# Homo sapiens DOC2A (Double C2-like domain-containing protein alpha) [Q14183]

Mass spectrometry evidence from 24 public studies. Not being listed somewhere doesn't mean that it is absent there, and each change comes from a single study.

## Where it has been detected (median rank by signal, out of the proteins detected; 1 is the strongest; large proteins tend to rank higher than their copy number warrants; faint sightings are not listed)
dentate gyrus — #1700 of 4900 (1 study)
temporal cortex — #1800 of 4800 (2 studies, 1400 to 2200)
middle temporal gyrus — #1500 of 3200 (1 study)
brain — #1900 of 4300 (2 studies, 1300 to 2400)
cerebral cortex — #2200 of 5600 (3 studies, 1800 to 3500)
temporal lobe — #1900 of 3800 (1 study)
prefrontal cortex — #2800 of 8500 (1 study)
entorhinal cortex — #2200 of 4800 (1 study)
frontal cortex — #2000 of 3900 (4 studies, 1300 to 2800)
perirhinal cortex — #2300 of 4900 (1 study)
sensorimotor cortex — #1800 of 3200 (1 study)
hippocampus — #2200 of 4200 (3 studies, 2100 to 3000)
white matter — #3000 of 6900 (1 study)
CA1 region of hippocampus — #2700 of 5300 (1 study)
parietal cortex — #2300 of 3700 (1 study)
premotor cortex — #2500 of 3700 (1 study)
cortical organoids — #3400 of 6100 (1 study)
substantia nigra — #3300 of 5200 (1 study)

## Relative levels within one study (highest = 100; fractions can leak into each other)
A3 cells 100, 697 cells 71, Jurkat cells 61, KARPAS-45 cells 50, down to TANOUE cells 19

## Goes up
cortical organoids (IDMA medium) vs undifferentiated iPSCs — 10-week cortical organoids differentiated from human induced pluripotent stem cells vs human induced pluripotent stem cells (UCLiOO017-A-1 line) — quantified only in IDMA organoid (n=3)
cortical organoids (BrainPhys medium) vs undifferentiated iPSCs — 10-week cortical organoids differentiated from human induced pluripotent stem cells vs human induced pluripotent stem cells (UCLiOO017-A-1 line) — quantified only in BrainPhys organoid (n=3)
14 days of differentiation (PBS) vs undifferentiated — human neural stem cells differentiated in culture for 14 days vs human neural stem cells in culture — quantified only in PBS (n=3)
day 7 of neuronal differentiation vs undifferentiated iPSCs — human KOLF2.1J iPSCs differentiated into neurons in culture — 220× (n=5)
day 10 of neuronal differentiation vs undifferentiated iPSCs — human KOLF2.1J iPSCs differentiated into neurons in culture — 320× (n=5)
day 14 of neuronal differentiation vs undifferentiated iPSCs — human KOLF2.1J iPSCs differentiated into neurons in culture — 340× (n=5)
day 21 of neuronal differentiation vs undifferentiated iPSCs — human KOLF2.1J iPSCs differentiated into neurons in culture — 280× (n=5)
day 28 of neuronal differentiation vs undifferentiated iPSCs — human KOLF2.1J iPSCs differentiated into neurons in culture — 260× (n=5)

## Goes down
chronic heat stress 39 °C for 1 day vs 37 °C, wild type — human HEK293T cells — 3.7× (n=3)
chronic heat stress 39 °C for 4 days vs 37 °C, Hsp90α knockout — human HEK293T cells — 5.2× (n=3)
semantic dementia vs non-demented controls — laser-microdissected grey matter of temporal cortex from human post-mortem brain — 1.5× (n=22)

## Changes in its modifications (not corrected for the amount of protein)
S221 phosphorylation (Q14183): Salmonella infection for 2 h vs 30 min — human HCT116 cells — 1.6× lower (n=3)